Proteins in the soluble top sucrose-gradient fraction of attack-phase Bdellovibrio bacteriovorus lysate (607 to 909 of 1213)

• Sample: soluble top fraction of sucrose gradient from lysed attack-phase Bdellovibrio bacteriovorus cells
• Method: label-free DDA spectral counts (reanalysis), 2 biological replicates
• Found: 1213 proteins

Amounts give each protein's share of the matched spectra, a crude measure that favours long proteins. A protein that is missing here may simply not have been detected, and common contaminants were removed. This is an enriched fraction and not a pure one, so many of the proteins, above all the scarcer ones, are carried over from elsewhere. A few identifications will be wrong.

Gene,Protein,Share (%),Found in
B9G79_03690,ABC transporter,0.051,2/2
B9G79_02310,Response regulator,0.051,2/2
B9G79_07265,NadR/Ttd14 AAA domain-containing protein,0.051,2/2
B9G79_13185,"Putative pyruvate, phosphate dikinase regulatory protein",0.051,2/2
B9G79_09960,HD-GYP domain-containing protein,0.051,2/2
B9G79_02235,histidine kinase,0.051,2/2
B9G79_12585,Pirin,0.051,2/2
B9G79_09235,Uncharacterized protein,0.051,2/2
B9G79_17165,Translation initiation factor,0.051,2/2
B9G79_01850,Uncharacterized protein,0.051,2/2
B9G79_01210,Glutamine amidotransferase,0.051,2/2
B9G79_02315,Sensory/regulatory protein RpfC,0.051,2/2
atpC,ATP synthase epsilon chain,0.05,2/2
B9G79_03540,ABC transporter ATP-binding protein,0.05,2/2
purC,Phosphoribosylaminoimidazole-succinocarboxamide synthase,0.049,2/2
def,Peptide deformylase,0.049,2/2
B9G79_06610,Lipid/polyisoprenoid-binding YceI-like domain-containing protein,0.049,2/2
B9G79_00310,PNPLA domain-containing protein,0.049,2/2
B9G79_17290,N-acetyltransferase domain-containing protein,0.049,2/2
glyQS,Glycine--tRNA ligase,0.049,2/2
B9G79_09305,Uncharacterized protein,0.049,2/2
B9G79_12095,Transcriptional regulator,0.049,2/2
B9G79_17435,Thioredoxin,0.049,2/2
B9G79_12510,Fumarylacetoacetase-like C-terminal domain-containing protein,0.049,2/2
B9G79_07025,Uncharacterized protein,0.049,2/2
B9G79_03335,CBS domain-containing protein,0.049,2/2
B9G79_06130,Xanthine dehydrogenase accessory protein XdhC,0.049,2/2
B9G79_09835,1-acyl-sn-glycerol-3-phosphate acyltransferase,0.049,2/2
clpP,ATP-dependent Clp protease proteolytic subunit,0.049,2/2
hldD,ADP-L-glycero-D-manno-heptose-6-epimerase,0.049,2/2
AZI87_03320,PA14 domain-containing protein,0.049,2/2
B9G79_09115,PilZ domain-containing protein,0.049,2/2
B9G79_02745,MBL fold metallo-hydrolase,0.049,2/2
B9G79_07300,Uncharacterized protein,0.049,2/2
B9G79_02450,Flagellar M-ring protein,0.048,2/2
B9G79_05495,Thioredoxin family protein,0.047,2/2
B9G79_02885,DUF1266 domain-containing protein,0.047,2/2
B9G79_01530,Fibronectin type-III domain-containing protein,0.047,2/2
B9G79_00935,histidine kinase,0.047,2/2
B9G79_08750,DUF2066 domain-containing protein,0.047,2/2
B9G79_14155,Uncharacterized protein,0.047,2/2
B9G79_17200,Uncharacterized protein,0.047,2/2
B9G79_14095,Repressor CpxP,0.046,2/2
hppA,Putative K(+)-stimulated pyrophosphate-energized sodium pump,0.046,2/2
B9G79_01560,Oligoendopeptidase F,0.046,2/2
murF,UDP-N-acetylmuramoyl-tripeptide--D-alanyl-D-alanine ligase,0.046,2/2
B9G79_03820,16S rRNA (Cytidine(1402)-2'-O)-methyltransferase,0.046,2/2
B9G79_06110,Hemagglutinin/hemolysin-related protein,0.046,2/2
B9G79_16480,PilZ domain-containing protein,0.046,2/2
B9G79_10045,NolG efflux transporter,0.046,2/2
B9G79_02735,Uncharacterized protein,0.046,2/2
B9G79_04065,Outer membrane protein,0.046,2/2
B9G79_13015,branched-chain-amino-acid transaminase,0.046,2/2
thyA,Thymidylate synthase,0.046,2/2
B9G79_12375,Serine protease/subtilase,0.044,2/2
B9G79_09460,Uncharacterized protein,0.044,2/2
B9G79_09110,Flavoprotein,0.044,2/2
B9G79_07020,Ferric uptake regulation protein,0.044,2/2
hutI,Imidazolonepropionase,0.044,2/2
fliI,EscN/YscN/HrcN family type III secretion system ATPase,0.044,2/2
B9G79_16625,Nucleotide-binding protein B9G79_16625,0.044,2/2
B9G79_17585,Monofunctional biosynthetic peptidoglycan transglycosylase,0.044,2/2
nusG,Transcription termination/antitermination protein NusG,0.044,2/2
nusB,Transcription antitermination protein NusB,0.044,2/2
B9G79_06450,Pyridoxamine 5'-phosphate oxidase,0.044,2/2
rpsS,Small ribosomal subunit protein uS19,0.044,2/2
B9G79_16865,Maleylacetoacetate isomerase,0.044,2/2
B9G79_03565,Dehydrogenase,0.044,2/2
B9G79_10915,Prepilin-type cleavage/methylation domain-containing protein,0.044,2/2
folD,Bifunctional protein FolD,0.044,2/2
B9G79_12730,RNA pseudouridine synthase,0.044,2/2
B9G79_02020,Uncharacterized protein,0.044,2/2
B9G79_04280,HAMP domain-containing protein,0.044,2/2
rimP,Ribosome maturation factor RimP,0.044,2/2
B9G79_12500,Heat-shock protein Hsp33,0.044,2/2
B9G79_13470,DUF429 domain-containing protein,0.044,2/2
B9G79_01550,Uncharacterized protein,0.044,2/2
B9G79_09310,Protein-PII uridylyltransferase,0.044,2/2
B9G79_14955,Zn-dependent protease,0.044,2/2
B9G79_09785,Uncharacterized protein,0.044,2/2
gltX,Glutamate--tRNA ligase,0.044,2/2
B9G79_09330,D-alanyl-D-alanine carboxypeptidase,0.044,2/2
B9G79_02500,DNA-binding response regulator,0.044,2/2
B9G79_05395,Protein BatD,0.043,2/2
B9G79_14855,D-glycero-beta-D-manno-heptose-7-phosphate kinase,0.043,2/2
B9G79_10245,HTH cro/C1-type domain-containing protein,0.043,2/2
B9G79_08610,Fused vitamin K epoxide reductase/thioredoxin,0.043,2/2
B9G79_16605,ABC transporter permease,0.043,2/2
B9G79_03570,Outer membrane lipoprotein-sorting protein,0.043,2/2
hisC,Histidinol-phosphate aminotransferase,0.043,2/2
B9G79_08140,ABC transporter,0.043,2/2
B9G79_16185,Porin,0.043,2/2
B9G79_03130,Flagellar motor stator protein MotA,0.043,2/2
B9G79_10860,Corrinoid adenosyltransferase,0.043,2/2
B9G79_06200,Chemotaxis protein,0.043,2/2
B9G79_05095,protein-glutamate O-methyltransferase,0.043,2/2
B9G79_17380,Fe-S cluster assembly ATPase SufC,0.043,2/2
B9G79_15315,16S rRNA (Guanine(966)-N(2))-methyltransferase RsmD,0.043,2/2
B9G79_17935,Ppx/GppA phosphatase N-terminal domain-containing protein,0.043,2/2
B9G79_17985,Lipoprotein,0.043,2/2
gpmA,"2,3-bisphosphoglycerate-dependent phosphoglycerate mutase",0.043,2/2
B9G79_01410,Asparaginase,0.043,2/2
B9G79_05030,Protein glutaminase domain-containing protein,0.043,2/2
B9G79_07190,Sigma factor sigB regulation protein rsbU,0.043,2/2
B9G79_06920,Protein containing CheY-like receiver,0.043,2/2
B9G79_17125,Glutamyl-tRNA amidotransferase,0.043,2/2
B9G79_06050,PhnA protein,0.043,2/2
B9G79_06780,Acyl-[acyl-carrier-protein] thioesterase,0.043,2/2
B9G79_09935,HD-GYP domain-containing protein,0.043,2/2
B9G79_16610,ABC transporter ATP-binding protein,0.041,2/2
B9G79_16855,Outer membrane protein beta-barrel domain-containing protein,0.041,2/2
B9G79_11350,Lipid-A-disaccharide synthase,0.041,2/2
B9G79_11635,Transcriptional regulator,0.041,2/2
B9G79_14895,Integration host factor subunit beta,0.041,2/2
dnaX,DNA polymerase III subunit gamma/tau,0.041,2/2
B9G79_13155,RNA methyltransferase,0.04,2/2
B9G79_15495,Aldehyde dehydrogenase,0.04,2/2
rplP,Large ribosomal subunit protein uL16,0.04,2/2
B9G79_17580,Dihydroflavonol 4-reductase,0.04,2/2
B9G79_08145,Deoxyribodipyrimidine photolyase,0.04,2/2
htpG,Chaperone protein HtpG,0.04,2/2
B9G79_06425,Uncharacterized protein,0.04,2/2
B9G79_03655,PorV/PorQ family protein,0.04,2/2
metG,Methionine--tRNA ligase,0.04,2/2
smpB,SsrA-binding protein,0.04,2/2
B9G79_10750,Mevalonate kinase,0.04,2/2
B9G79_06390,Cell wall anchor protein,0.04,2/2
B9G79_12100,Oligoribonuclease,0.04,2/2
B9G79_04060,TetR family transcriptional regulator,0.04,2/2
rpsD,Small ribosomal subunit protein uS4,0.04,2/2
B9G79_17375,Fe-S cluster assembly protein SufD,0.04,2/2
rpsH,Small ribosomal subunit protein uS8,0.04,2/2
B9G79_12430,Peptidase,0.039,2/2
B9G79_13580,"4,5-DOPA dioxygenase extradiol",0.038,2/2
B9G79_11405,VWFA domain-containing protein,0.038,2/2
B9G79_03855,PilZ domain-containing protein,0.038,2/2
B9G79_07130,Alpha/beta hydrolase,0.038,2/2
B9G79_14880,8-oxo-dGTP diphosphatase,0.038,2/2
B9G79_12025,Gamma-glutamylcyclotransferase,0.038,2/2
B9G79_08760,Sugar ABC transporter substrate-binding protein,0.038,2/2
B9G79_08040,DUF366 domain-containing protein,0.038,2/2
B9G79_07855,Putative glutamate--cysteine ligase 2,0.038,2/2
B9G79_06515,Nicotinate-nucleotide adenylyltransferase,0.038,2/2
B9G79_01875,Exodeoxyribonuclease III,0.038,2/2
B9G79_11445,Outer membrane beta-barrel domain-containing protein,0.038,2/2
B9G79_13645,Uncharacterized protein,0.038,2/2
B9G79_14125,Alpha/beta hydrolase,0.038,2/2
B9G79_13640,Cell wall hydrolase SleB domain-containing protein,0.038,2/2
B9G79_16280,3-ketoacyl-ACP reductase,0.038,2/2
rpoZ,DNA-directed RNA polymerase subunit omega,0.038,2/2
B9G79_16950,Uncharacterized protein,0.038,2/2
B9G79_16490,Serine protease,0.038,2/2
AZI87_04815,Response regulator,0.038,2/2
coaBC,Coenzyme A biosynthesis bifunctional protein CoaBC,0.038,2/2
B9G79_05205,alcohol dehydrogenase,0.038,2/2
B9G79_12545,Uncharacterized protein,0.038,2/2
B9G79_02775,Inositol-1-monophosphatase,0.038,2/2
B9G79_08220,Peptide ABC transporter ATP-binding protein,0.038,2/2
B9G79_04755,Peptidase T,0.038,2/2
B9G79_03725,Short-chain dehydrogenase,0.038,2/2
B9G79_04775,MBL fold metallo-hydrolase,0.038,2/2
B9G79_02805,Flagellar motor switch protein FliM,0.038,2/2
B9G79_14890,Glycosyltransferase,0.038,2/2
B9G79_12875,FHA domain-containing protein,0.038,2/2
B9G79_08075,Uncharacterized protein,0.038,2/2
B9G79_03785,HD family phosphohydrolase,0.038,2/2
B9G79_02245,Hydroxymethylbilane synthase,0.038,2/2
B9G79_15730,Aspartokinase,0.038,2/2
B9G79_13535,Ppx/GppA phosphatase N-terminal domain-containing protein,0.036,2/2
menB,"1,4-dihydroxy-2-naphthoyl-CoA synthase",0.036,2/2
B9G79_08645,Uncharacterized protein,0.036,2/2
B9G79_10940,Pilus assembly protein PilM,0.036,2/2
B9G79_03170,D-alanyl-D-alanine carboxypeptidase/D-alanyl-D-alanine-endopeptidase,0.036,2/2
B9G79_04175,histidine kinase,0.036,2/2
B9G79_05165,GP-PDE domain-containing protein,0.036,2/2
rplF,Large ribosomal subunit protein uL6,0.036,2/2
B9G79_03830,Phosphonates-binding protein,0.036,2/2
B9G79_10925,Type II secretion system protein J,0.036,2/2
B9G79_15850,Uncharacterized protein,0.036,2/2
B9G79_06790,Uncharacterized protein,0.035,2/2
B9G79_04905,Uncharacterized protein,0.035,2/2
B9G79_01235,Polyketide cyclase,0.035,2/2
B9G79_01625,Enoyl-CoA hydratase,0.035,2/2
B9G79_16920,3-ketoacyl-ACP synthase,0.035,2/2
AZI85_13860,2-methylcitrate dehydratase,0.035,2/2
B9G79_08860,RNA methyltransferase,0.035,2/2
B9G79_02425,Tetratricopeptide repeat protein,0.035,2/2
B9G79_08795,Peptidase M48 domain-containing protein,0.035,2/2
B9G79_10990,Acetyltransferase,0.035,2/2
B9G79_01000,PilZ domain-containing protein,0.034,2/2
B9G79_00035,Succinate dehydrogenase/fumarate reductase iron-sulfur subunit,0.034,2/2
B9G79_12740,Protein tyrosine phosphatase,0.034,2/2
B9G79_01920,Guanylate cyclase,0.033,2/2
B9G79_10780,Enterochelin esterase,0.033,2/2
B9G79_09060,Ribose-5-phosphate isomerase,0.033,2/2
B9G79_11905,Xaa-Pro aminopeptidase,0.033,2/2
B9G79_08125,Uncharacterized protein,0.033,2/2
B9G79_00405,Preprotein translocase,0.033,2/2
B9G79_17555,Uncharacterized protein,0.033,2/2
B9G79_16555,Peptide ABC transporter permease,0.033,2/2
B9G79_15370,Uncharacterized protein,0.033,2/2
B9G79_13480,DUF4340 domain-containing protein,0.033,2/2
B9G79_13410,Hydrolase TatD,0.033,2/2
B9G79_05070,malate dehydrogenase (oxaloacetate-decarboxylating),0.033,2/2
B9G79_15840,Uncharacterized protein,0.033,2/2
B9G79_08605,Uncharacterized protein,0.033,2/2
B9G79_14105,Serine aminopeptidase S33 domain-containing protein,0.033,2/2
B9G79_12240,EVE domain-containing protein,0.033,2/2
B9G79_13835,Amidohydrolase,0.033,2/2
B9G79_06395,Fibrinogen C-terminal domain-containing protein,0.033,2/2
rpsE,Small ribosomal subunit protein uS5,0.033,2/2
B9G79_13085,Adenylate/guanylate cyclase domain-containing protein,0.033,2/2
B9G79_12770,Vitamin B12-dependent ribonucleotide reductase,0.033,2/2
B9G79_01865,Glutathionylspermidine synthase pre-ATP-grasp-like domain-containing protein,0.033,2/2
B9G79_04225,Phosphoribosylaminoimidazole carboxylase,0.033,2/2
B9G79_06345,Transcriptional regulator,0.033,2/2
B9G79_17970,Calcineurin-like phosphoesterase domain-containing protein,0.033,2/2
B9G79_17700,Pilus assembly protein,0.033,2/2
B9G79_10215,HD-GYP domain-containing protein,0.033,2/2
AZI86_08885,Biopolymer transporter ExbD,0.033,2/2
B9G79_10575,Uncharacterized protein,0.033,2/2
B9G79_09750,Ferrous iron transporter B,0.033,2/2
B9G79_01395,DUF4097 domain-containing protein,0.033,2/2
B9G79_11380,Lipoprotein-releasing protein,0.033,2/2
grpE,Protein GrpE,0.033,2/2
B9G79_11280,histidine kinase,0.033,2/2
B9G79_04780,1-acyl-sn-glycerol-3-phosphate acyltransferase,0.033,2/2
B9G79_01785,Riboflavin biosynthesis protein RibD,0.033,2/2
csrA,Translational regulator CsrA,0.033,2/2
rpmC,Large ribosomal subunit protein uL29,0.033,2/2
AZI87_02990,NADH-quinone oxidoreductase subunit C,0.033,2/2
rplW,Large ribosomal subunit protein uL23,0.033,2/2
rpsM,Small ribosomal subunit protein uS13,0.033,2/2
B9G79_14275,Ribosomal subunit interface protein,0.032,1/2
B9G79_08565,tRNA (guanine-N(1)-)-methyltransferase C-terminal domain-containing protein,0.032,2/2
B9G79_09185,Lipoprotein,0.032,2/2
B9G79_05375,Uncharacterized protein,0.032,2/2
B9G79_02870,Polyhydroxyalkanoic acid system protein,0.032,2/2
B9G79_03845,Thioesterase,0.032,2/2
rplM,Large ribosomal subunit protein uL13,0.032,2/2
B9G79_02105,Glutathione hydrolase proenzyme,0.032,2/2
purA,Adenylosuccinate synthetase,0.032,2/2
rpsL,Small ribosomal subunit protein uS12,0.032,2/2
B9G79_05390,Uncharacterized protein,0.032,2/2
B9G79_03125,Thiol:disulfide interchange protein,0.032,2/2
B9G79_17315,Alpha/beta hydrolase,0.032,2/2
B9G79_04160,Riboflavin synthase,0.032,2/2
B9G79_04070,Transporter,0.032,2/2
B9G79_11320,ADP-heptose--LPS heptosyltransferase II,0.032,2/2
B9G79_09955,HPt domain-containing protein,0.032,2/2
B9G79_05665,Prepilin-type N-terminal cleavage/methylation domain-containing protein,0.032,2/2
B9G79_08100,ATP-dependent protease La,0.032,2/2
secY,Protein translocase subunit SecY,0.032,2/2
B9G79_09355,Outer membrane protein beta-barrel domain-containing protein,0.032,2/2
B9G79_11665,Spermidine/putrescine ABC transporter ATP-binding protein,0.032,2/2
Q8GJF8,Putative recombinase,0.032,2/2
B9G79_09465,Polyketide cyclase,0.032,2/2
B9G79_02175,Alpha/beta hydrolase,0.032,2/2
B9G79_11145,Outer membrane protein beta-barrel domain-containing protein,0.032,2/2
B9G79_00795,UTP--glucose-1-phosphate uridylyltransferase,0.032,2/2
B9G79_03940,NADH-quinone oxidoreductase subunit E,0.032,2/2
B9G79_17355,Uncharacterized protein,0.031,2/2
B9G79_03740,L-aspartate oxidase,0.031,2/2
B9G79_15000,rRNA methyltransferase,0.031,2/2
pyrG,CTP synthase,0.03,2/2
B9G79_05615,Uncharacterized protein,0.03,2/2
pyrE,Orotate phosphoribosyltransferase,0.03,2/2
B9G79_13295,Signal peptide peptidase SppA,0.03,2/2
B9G79_16620,RNA-binding protein,0.03,2/2
tsf,Elongation factor Ts,0.029,2/2
AZI86_10960,Capsular biosynthesis protein,0.029,2/2
lepA,Elongation factor 4,0.029,2/2
B9G79_15735,Uncharacterized protein,0.029,2/2
B9G79_12505,Phosphoglycerate mutase,0.029,2/2
B9G79_05835,3-hxdroxyacyl-CoA dehydrogenase,0.029,2/2
B9G79_06140,Xanthine dehydrogenase,0.029,2/2
B9G79_09575,Uncharacterized protein,0.029,2/2
B9G79_05565,Sulfonate ABC transporter ATP-binding protein,0.029,2/2
B9G79_14695,Aminopeptidase,0.029,2/2
B9G79_17840,Adenylate cyclase,0.029,2/2
hisS,Histidine--tRNA ligase,0.029,2/2
B9G79_01635,Acetyl-CoA carboxylase biotin carboxyl carrier protein subunit,0.029,2/2
B9G79_08320,Uncharacterized protein,0.029,2/2
B9G79_08725,Gamma carbonic anhydrase family protein,0.029,2/2
AZI85_06180,Aconitate hydratase A,0.029,2/2
B9G79_14765,Uncharacterized protein,0.029,2/2
B9G79_00470,Uncharacterized protein,0.029,2/2
B9G79_14930,Peptidase S74 domain-containing protein,0.029,2/2
AZI85_13765,Alanine dehydrogenase,0.029,2/2
B9G79_11720,STAS domain-containing protein,0.029,2/2
B9G79_13870,Uncharacterized protein,0.029,2/2
B9G79_06340,Transcriptional regulator,0.029,2/2
AZI86_12275,Outer membrane protein,0.029,2/2
B9G79_10015,thioredoxin-dependent peroxiredoxin,0.029,2/2
tmk,Thymidylate kinase,0.029,2/2
B9G79_03750,diguanylate cyclase,0.027,2/2
B9G79_12615,Histidinol phosphatase,0.027,2/2
B9G79_05815,STAS domain-containing protein,0.027,2/2
B9G79_05700,Phospholipid/glycerol acyltransferase domain-containing protein,0.027,2/2
lplA,lipoate--protein ligase,0.027,2/2
B9G79_10420,Cell wall anchor protein,0.027,2/2
B9G79_06215,DNA-binding transcriptional regulator OxyR,0.027,2/2
B9G79_10360,Phytoene dehydrogenase,0.027,2/2